# Homo sapiens RGL2 (Ral guanine nucleotide dissociation stimulator-like 2)

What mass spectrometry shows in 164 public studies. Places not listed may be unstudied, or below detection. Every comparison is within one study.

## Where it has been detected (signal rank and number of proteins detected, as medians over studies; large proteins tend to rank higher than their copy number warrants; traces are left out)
  HMC3 cells: #2100 of 8200 (1 study)
  A2780 cells: #2400 of 7300 (1 study)
  placenta barrier model: #2300 of 7000 (1 study)
  brain: #2100 of 5500 (2 studies, 1200 to 3000)
  SU.86.86 cells: #2600 of 7900 (1 study)
  COR-L24 cells: #2700 of 8500 (1 study)
  endothelial colony forming cells: #2800 of 8300 (1 study)
  subcutaneous adipose tissue: #2000 of 3900 (1 study)
  hippocampus: #2300 of 5300 (1 study)
  liver sinusoidal endothelial cells: #2600 of 6800 (1 study)
  TT cells: #3100 of 8100 (1 study)
  lung microvascular endothelial cells: #2300 of 4600 (1 study)
  breast tumor: #2600 of 5800 (2 studies, 2600 to 2700)
  organotypic epidermis: #2900 of 6700 (1 study)
  cardiac endothelial cells: #3300 of 8400 (1 study)
  lung endothelial cells: #3400 of 8500 (1 study)
  HUVEC: #3400 of 8500 (3 studies, 3300 to 5200)
  lentoid bodies: #3500 of 8700 (1 study)
  blood outgrowth endothelial cells: #3400 of 8300 (1 study)
  medulloblastoma: #3400 of 8200 (1 study)
  medulloblastoma tumor: #3500 of 8300 (1 study)
  aortic endothelial cells: #3600 of 8600 (1 study)
  kidney endothelial cells: #3600 of 8500 (1 study)
  liver endothelial cells: #3600 of 8400 (1 study)
  sperm: #3300 of 6800 (2 studies, 2400 to 4200)
  lung: #4000 of 9800 (2 studies, 3500 to 4500)
  breast: #3400 of 7300 (1 study)
  heart: #2700 of 4200 (1 study)
  brain endothelial cells: #3800 of 8500 (1 study)
  skin organoid epidermis: #3500 of 7100 (1 study)
  Hs 578T cells: #3200 of 5500 (1 study)
  mesangial cells: #3600 of 6800 (1 study)
  22Rv1 cells: #3700 of 7300 (1 study)
  RKO cells: #3700 of 7300 (1 study)
  cerebral organoids: #3800 of 7800 (1 study)
  SK-OV-3 cells: #3000 of 4800 (1 study)
  PC-3 cells: #3800 of 7500 (3 studies, 3300 to 4800)
  synovial membrane: #3700 of 7000 (1 study)
  blastocyst: #3400 of 5800 (1 study)
  iPSC-derived neurons: #4000 of 8100 (3 studies, 2000 to 4600)
  VCaP cells: #3700 of 7100 (1 study)
  umbilical vein endothelial cells: #3400 of 5900 (2 studies, 3300 to 3500)
  iPSC-derived microglia: #3600 of 6700 (2 studies, 2800 to 4500)
  coronary artery endothelial cells: #3100 of 4800 (1 study)
  endothelial cells: #3000 of 4300 (1 study)
  BT-474 cells: #3500 of 6100 (3 studies, 2400 to 5200)
  dermal lymphatic endothelial cells: #3100 of 4600 (1 study)
  Calu-3 cells (Homo sapiens with Severe acute respiratory syndrome coronavirus 2): #4000 of 7500 (2 studies, 3100 to 4800)
  SUM159PT cells: #3500 of 5600 (1 study)
  iPSC-derived endothelial cells: #3800 of 6700 (1 study)
  neutrophils: #3300 of 5000 (1 study)
  kidney: #3800 of 6400 (1 study)
  induced pluripotent stem cells: #4400 of 8800 (2 studies, 2300 to 6500)
  blood neutrophils: #3400 of 5000 (1 study)
  cortical organoids: #3300 of 4900 (1 study)
  T47D cells: #3600 of 5600 (1 study)
  SK-BR-3 cells: #3600 of 5600 (1 study)
  MDA-MB-231-LM2 cells: #3600 of 5600 (1 study)
  pancreatic islets: #4000 of 6900 (1 study)
  BT-20 cells: #4400 of 8100 (1 study)
  iPSC-derived astrocytes: #4000 of 6800 (2 studies, 3700 to 4400)
  LM2 cells: #4200 of 7400 (1 study)
  MEG-01 cells: #4300 of 7300 (2 studies, 3500 to 5000)
  LNCaP cells: #4700 of 8800 (1 study)
  melanoma: #4300 of 7400 (2 studies, 3900 to 4800)
  MCF10A cells: #3800 of 5600 (1 study)
  iPSC-derived astrocytes (Homo sapiens with JC polyomavirus): #4400 of 7600 (1 study)
  A549 cells: #4800 of 8700 (2 studies, 3800 to 5800)
  MEL202 R625G-DEG cells: #4600 of 7900 (1 study)
  pancreatic neuroendocrine neoplasm: #4300 of 7000 (1 study)
  MDA-MB-468 cells: #4700 of 8200 (2 studies, 3400 to 5900)
  glioblastoma: #4700 of 8300 (2 studies, 3300 to 6200)
  MDA-MB-231 cells: #4200 of 6600 (7 studies, 3300 to 5900)
  GSC456 glioblastoma stem cells: #4400 of 7000 (1 study)
  HCT116 cells: #4800 of 8400 (2 studies, 2600 to 7000)
  prefrontal cortex: #4800 of 8500 (1 study)
  OVCAR-8 cells: #4200 of 6300 (2 studies, 3800 to 4600)
  hTERT RPE-1 cells: #4600 of 7800 (2 studies, 4500 to 4800)
  myocardium: #4100 of 6000 (1 study)
  iPSC-derived neural cells: #4800 of 8300 (1 study)
  ovarian tumor: #5000 of 8900 (1 study)
  dermal microvascular endothelial cells: #4300 of 6500 (1 study)
  MFM223 and MDA-MB-231 cells: #4500 of 6900 (1 study)
  iPSC-derived macrophages: #5200 of 9100 (1 study)
  K562 cells: #4800 of 7700 (2 studies, 4600 to 5000)
  SK-N-BE(2) cells: #4700 of 7600 (1 study)
  mesenchymal stem cells: #4700 of 7500 (1 study)
  MCF-7 cells: #4800 of 7800 (5 studies, 3500 to 5800)
  exocrine pancreas: #4500 of 6700 (1 study)
  tumor: #4400 of 6200 (1 study)
  induced neurons: #4800 of 7600 (3 studies, 4000 to 6700)
  renal proximal tubular epithelial cells (Homo sapiens with BK polyomavirus): #4500 of 6400 (1 study)
  iPSC-derived neuronal cells: #4900 of 7600 (1 study)
  WM239A cells: #4800 of 7200 (1 study)
  microglia: #4800 of 7200 (1 study)
  Ewing sarcoma cells: #4800 of 7300 (1 study)
  NCI-H660 cells: #5500 of 9500 (1 study)
  foreskin fibroblasts: #5400 of 8800 (1 study)
  SH-SY5Y cells: #5300 of 8400 (5 studies, 340 to 5700)
  kidney tubular epithelial cells: #5600 of 9200 (1 study)
  iPSC-derived dopaminergic neurons: #5500 of 8800 (1 study)
  KYSE-270 cells: #5500 of 8300 (1 study)
  HT-1080 cells: #5700 of 8900 (1 study)
  leukemic stem/progenitor cells: #5400 of 7800 (1 study)
  SK-MEL-28 cells: #6400 of 11000 (1 study)
  D283 Med cells: #6100 of 9600 (1 study)
  embryonic stem cells: #5900 of 8900 (1 study)
  LS180 cells: #6900 of 11000 (1 study)
  iPSC-derived cardiomyocytes: #6900 of 11000 (1 study)
  colorectal tumor: #6600 of 10000 (1 study)
  1321N1 cells: #7000 of 11000 (1 study)
  prostate cancer cells: #6700 of 9600 (1 study)
  embryoid bodies: #6700 of 9500 (1 study)
  HEK293 cells: #7400 of 11000 (1 study)

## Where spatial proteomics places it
  cytosol: NCI-H1975 cells, NCI-H2009 cells

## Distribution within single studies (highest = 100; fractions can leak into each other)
  thyroid cancer cells 100, pleura cancer cell lines 90, autonomic ganglia cancer cell lines 77, prostate cancer cell lines 76, down to upper aerodigestive tract cancer cell lines 35
  HCC1419 cells 100, MCF7 cells 51, T47D cells 48, BT-20 cells 46, down to CAL-51 cells 34
  MDA-MB-231 cells 100, MDA-MB-453 cells 95, SUM185PE cells 73, MDA-MB-468 cells 70, down to HCC1599 cells 57
  COG-LL-355h cells 100, COG-LL-402h cells 92, TMD5 cells 91, TALL-104 cells 90, down to A3 cells 35
  HUVEC 100, iPSC-derived endothelial cells 72, induced pluripotent stem cells 9
  MIA PaCa-2 cells 100, SW1990 cells 12, HPAC cells 7, PANC-1 cells 2

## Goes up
  human 22Rv1 prostate cancer cells vs human RWPE-1 benign prostate epithelial cells | 22Rv1 prostate cancer cells vs benign RWPE-1 cells, both in MEM | 1.6-fold (n=3)
  human acute myeloid leukaemia cells | TGS1 knockdown vs control shRNA | 1.8-fold (n=3)
  brain microvessels isolated from post-mortem human cortex | development group (neonates and infants) vs children and adults | 1.8-fold (n=10)
  10-week cortical organoids differentiated from human induced pluripotent stem cells vs human induced pluripotent stem cells (UCLiOO017-A-1 line) | cortical organoids (IDMA medium) vs undifferentiated iPSCs | quantified only in IDMA organoid (n=3)
  human neural stem cells differentiated in culture for 14 days vs human neural stem cells in culture | 14 days of differentiation (PBS) vs undifferentiated | quantified only in PBS (n=3)
  embryoid bodies differentiated from human HS980 embryonic stem cells vs human HS980 embryonic stem cells | embryoid body differentiation vs undifferentiated stem cells | 1.5-fold (n=3)
  human HEK293 Flp-In T-REx cells with tetracycline-induced KRAS-APEX2 fusion | KRAS G13D vs wild-type KRAS expression | 1.7-fold (n=3)
  human HEK293 cells | ATP5F1B knockout vs wild type | 1.7-fold (n=3)
  human HEK293T cells | chronic heat stress 39 °C for 4 days vs 37 °C, Hsp90α knockout | 1.9-fold (n=3)
  H9 human embryonic stem cells differentiating into induced neurons by NGN2 induction | day 6 vs day 0 of neuronal differentiation | 1.4-fold (n=2)
  H9 human embryonic stem cells differentiating into induced neurons by NGN2 induction | day 8 vs day 0 of neuronal differentiation | 1.8-fold (n=2)
  H9 human embryonic stem cells differentiating into induced neurons by NGN2 induction | day 10 vs day 0 of neuronal differentiation | 2-fold (n=2)
  H9 human embryonic stem cells differentiating into induced neurons by NGN2 induction | day 12 vs day 0 of neuronal differentiation | 2-fold (n=2)
  human iPSC-derived cells carrying doxycycline-inducible NGN2, cultured feeder-free | day 7 of neuronal induction vs undifferentiated iPSCs | 2.3-fold (n=3)
  human iPSC-derived cells carrying doxycycline-inducible NGN2, cultured feeder-free | day 14 of neuronal induction vs undifferentiated iPSCs | 2.5-fold (n=3)
  human iPSC-derived endothelial cells vs human induced pluripotent stem cells | iPSC-derived endothelial cells (day 21) vs undifferentiated iPSCs | 5.6-fold (n=3)
  human induced pluripotent stem cells differentiated into keratinocytes in culture | day 17 of differentiation vs day 0 | 1.8-fold (n=5)
  human KOLF2.1J iPSCs differentiated into neurons in culture | day 28 of neuronal differentiation vs undifferentiated iPSCs | 2.6-fold (n=5)
  human LNCaP prostate cancer cells vs human RWPE-1 benign prostate epithelial cells | LNCaP prostate cancer cells vs benign RWPE-1 cells, both in MEM | 2-fold (n=3)
  human LNCaP cells grown in charcoal-stripped serum medium | 10 nM R1881 vs ethanol vehicle | 2.1-fold (n=3)
  FACS-sorted green-labelled human M1B26 cells (transformed MCF10A derivative) vs FACS-sorted red-labelled human MCF10A breast epithelial cells | transformed M1B26 cells vs MCF10A cells | quantified only in M1B26 alone (n=5)
  human MCF7 breast cancer cells | tamoxifen-resistant (TAMR) vs parental, both serum-starved and unstimulated | 1.5-fold (n=3)
  WHO grade I meningioma tumour tissue from patients | formalin-fixed paraffin-embedded vs fresh frozen preservation | 2-fold (n=8)
  human NB1 neuroblastoma cells | ALKAL2 with lorlatinib vs ALKAL2 alone, 24 h | 1.3-fold (n=2)
  human PC3 prostate cancer cells vs human RWPE-1 benign prostate epithelial cells | PC3 prostate cancer cells vs benign RWPE-1 cells, both in MEM | 3-fold (n=3)
  human ReNcell neural stem cells differentiated into neurons | day 8 vs day 0 of neuronal induction, 2D culture | 2.3-fold (n=2)
  human ReNcell neural stem cells differentiated into neurons | day 18 vs day 0 of neuronal induction, 2D culture | 2.4-fold (n=2)
  human ReNcell neural stem cells differentiated into neurons | day 3 vs day 0 of neuronal induction, 3D culture | 1.4-fold (n=2)
  human ReNcell neural stem cells differentiated into neurons | day 8 vs day 0 of neuronal induction, 3D culture | 1.9-fold (n=2)
  human ReNcell neural stem cells differentiated into neurons | day 18 vs day 0 of neuronal induction, 3D culture | 2-fold (n=2)
  human SH-SY5Y neuroblastoma cells | retinoic acid (7 days) vs vehicle | quantified only in RA 7 d (n=3)
  human SH-SY5Y neuroblastoma cells | differentiated vs undifferentiated, wild type | 1.7-fold (n=3)
  human SH-SY5Y neuroblastoma cells | retinoic acid then retinoic acid plus TPA in 10% FBS for 6 days vs undifferentiated | 2.6-fold (n=3)
  human SH-SY5Y neuroblastoma cells | differentiation for 10 days vs undifferentiated, wild type | 1.8-fold (n=3)
  human SW1222 colorectal cancer cells | hypoxia vs normoxia, both at pH 6.4 | 1.6-fold (n=3)
  human U1 promonocytic cells latently infected with HIV-1 | DON plus prostratin vs untreated | 1.3-fold (n=3)
  human U937 promonocytic cells | DON vs untreated | 1.4-fold (n=3)

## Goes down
  human ASC/TERT1 adipose-derived mesenchymal stem cells carrying a control shRNA vector | osteogenic induction for 14 days vs growth medium (day 0), control shRNA cells | 1.8-fold (n=3)
  primary B cells isolated from human peripheral blood and cultured | EBV infection (2 days) vs uninfected | 1.8-fold (n=3)
  primary B cells isolated from human peripheral blood and cultured | EBV infection (4 days) vs uninfected | 5-fold (n=3)
  primary B cells isolated from human peripheral blood and cultured | EBV infection (7 days) vs uninfected | 6.8-fold (n=3)
  primary B cells isolated from human peripheral blood and cultured | EBV infection (14 days) vs uninfected | 5.9-fold (n=3)
  primary B cells isolated from human peripheral blood and cultured | EBV infection (28 days) vs uninfected | 5.7-fold (n=3)
  human Calu-3 lung adenocarcinoma cells | alpha variant SARS-CoV-2 (7 days) vs not infected | 1.3-fold (n=3)
  human HMC3 microglial cells | narciclasine (24 h) vs DMSO | 1.8-fold (n=3)
  H9 human embryonic stem cells differentiating into induced neurons by NGN2 induction | day 1 vs day 0 of neuronal differentiation | 1.3-fold (n=2)
  H9 human embryonic stem cells differentiating into induced neurons by NGN2 induction | day 2 vs day 0 of neuronal differentiation | 1.5-fold (n=2)
  human induced pluripotent stem cells 201B7 vs human dermal fibroblasts HDF1388 in culture | iPSC 201B7 vs parental dermal fibroblasts | 1.6-fold (n=3)
  human induced pluripotent stem cells differentiated into keratinocytes in culture | passage 0 vs day 17 of differentiation | 2-fold (n=5)
  human Ff-I01 iPSCs differentiated into hepatocyte-like cells in 2D culture | day 11 of differentiation vs day 0 iPSCs | 1.6-fold (n=3)
  human Ff-I01 iPSCs differentiated into hepatocyte-like cells in 2D culture | day 13 of differentiation vs day 0 iPSCs | 1.7-fold (n=3)
  human K029A melanoma cells | chronic BRAF-inhibitor resistant vs parental, both DMSO-treated | 1.5-fold (n=3)
  human MCF7 breast cancer cells | STARD7 shRNA knockdown vs control shRNA | 2.3-fold (n=3)
  human OPM2 multiple myeloma cells | 3 nM carfilzomib (16 h) vs DMSO | 1.9-fold (n=3)
  human pancreatic ductal adenocarcinoma cells | sotorasib (5 days) vs DMSO | 1.7-fold (n=3)
  in vitro differentiated human SGBS adipocytes | rosiglitazone vs DMSO (8 days) | 1.5-fold (n=3)
  in vitro differentiated human SGBS adipocytes | 10 µM TBBPS vs DMSO (8 days) | 1.6-fold (n=4)
  in vitro differentiated human SGBS adipocytes | 10 µM TCBPS vs DMSO (8 days) | 1.5-fold (n=4)

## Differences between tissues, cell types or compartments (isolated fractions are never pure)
  Homo sapiens CD4+ T cells | nucleus vs cytosol, resting cells | 2.4-fold lower (n=3)
  Homo sapiens CD4+ T cells | membrane/organelle fraction vs cytosol, resting cells | 2.4-fold lower (n=3)
  Homo sapiens | HUVECs vs iPSCs | 7.1-fold higher (n=3)

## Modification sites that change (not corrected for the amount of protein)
  S13 phosphorylation (O15211): human cardiac myocytes (HCM) in culture | 10% serum (10 min) vs untreated | 3.1-fold lower (n=4)
  S13 phosphorylation (O15211): human NCI-H358 lung cancer cells | MRTX1257 (24 h) vs DMSO | 1.6-fold lower (n=4)
  S13 phosphorylation (O15211): human MIA PaCa-2 pancreatic cancer cells | MRTX1257 (24 h) vs DMSO | 1.4-fold lower (n=4)
  S13 phosphorylation (O15211): human ML-1 cells | 10% serum (10 min) vs untreated | 2.7-fold lower (n=4)
  S13 phosphorylation (O15211): human PANC-1 pancreatic carcinoma cells | vvDD-IL2 vaccinia virus infection vs mock | 2.8-fold lower (n=4)
  S13 phosphorylation (O15211): human RPE-1 retinal pigment epithelial cells | DYRK1A(WT)-SFB overexpression vs parental | 2-fold lower (n=4)
  S13 phosphorylation (O15211): human RPE-1 retinal pigment epithelial cells | kinase-dead DYRK1A(K188R)-SFB vs wild-type DYRK1A-SFB overexpression | 1.8-fold higher (n=4)
  S409 phosphorylation (O15211): human BL-2 Burkitt lymphoma cells | 30 min anti-IgM stimulation vs unstimulated, both with DMSO solvent | 1.5-fold higher (n=2)
  S409 phosphorylation (O15211): washed blood platelets from healthy adult volunteers | CRP-XL (10 µg/ml, 5 min) vs resting | 2.2-fold higher (n=5)
  S409 phosphorylation (O15211): human BT-474 cells | 10% serum (10 min) vs untreated | 1.7-fold higher (n=4)
  S409 phosphorylation (O15211): human cardiac myocytes (HCM) in culture | 10% serum (10 min) vs untreated | 3.3-fold higher (n=4)
  S409 phosphorylation (O15211): human NCI-H358 lung cancer cells | MRTX1257 (24 h) vs DMSO | 1.6-fold lower (n=4)
  S409 phosphorylation (O15211): human ML-1 cells | 10% serum (10 min) vs untreated | 2.7-fold higher (n=4)
  S409 phosphorylation (O15211): human PANC-1 pancreatic carcinoma cells | vvDD-IL2 vaccinia virus infection vs mock | 2.3-fold lower (n=4)
  S409 phosphorylation (O15211): human retinal pigment epithelial cells | USP7 inhibitor (2 h) vs untreated | 1.8-fold higher (n=3)
  S409 phosphorylation (O15211): human retinal pigment epithelial cells | USP7 inhibitor (4 h) vs untreated | 1.8-fold higher (n=2)
  S409 phosphorylation (O15211): human retinal pigment epithelial cells | okadaic acid vs untreated | 2-fold higher (n=3)
  S409 phosphorylation (O15211): human RPE1 epithelial cells | DYRK1B-SFB overexpression (doxycycline, 36 h) vs DYRK1B control line | 1.8-fold lower (n=2)
  S409 phosphorylation (O15211): human pluripotent stem cells differentiating into cerebral organoids | 8 days vs 0 min of differentiation | 1.3-fold higher (n=4)
  S578 phosphorylation (O15211): human 59M ovarian cancer cells | CT45 siRNA vs control siRNA, carboplatin | 3.4-fold lower (n=4)
  S578 phosphorylation (O15211): human cardiac myocytes (HCM) in culture | 10% serum (10 min) vs untreated | 2.3-fold higher (n=4)
  S578 phosphorylation (O15211): human DLD-1 cells | 10% serum (10 min) vs untreated | 2.3-fold higher (n=4)
  S578 phosphorylation (O15211): human HaCaT cells | 10% serum (10 min) vs untreated | 75-fold higher (n=4)
  S578 phosphorylation (O15211): human MIA PaCa-2 cells | 10% serum (10 min) vs untreated | 22-fold higher (n=4)
  S619 phosphorylation (O15211): human MIA PaCa-2 pancreatic cancer cells | MRTX1257 (24 h) vs DMSO | 1.3-fold higher (n=4)
  S619 phosphorylation (O15211): human retinal pigment epithelial cells | USP7 inhibitor (4 h) vs untreated | 1.8-fold lower (n=2)
  S619 phosphorylation (O15211): human retinal pigment epithelial cells | okadaic acid vs untreated | 1.3-fold lower (n=3)
  S622 phosphorylation (O15211): human BT-474 cells | 10% serum (10 min) vs untreated | 2.1-fold lower (n=4)
  S755 phosphorylation (O15211): human DLD-1 cells | 10% serum (10 min) vs untreated | 4.7-fold lower (n=4)
  S755 phosphorylation (O15211): human ML-1 cells | 10% serum (10 min) vs untreated | 21-fold higher (n=4)
  S761 phosphorylation (O15211): human cardiac myocytes (HCM) in culture | 10% serum (10 min) vs untreated | 7-fold higher (n=4)
  T562 phosphorylation (O15211): human BT-474 cells | 10% serum (10 min) vs untreated | 5.9-fold higher (n=4)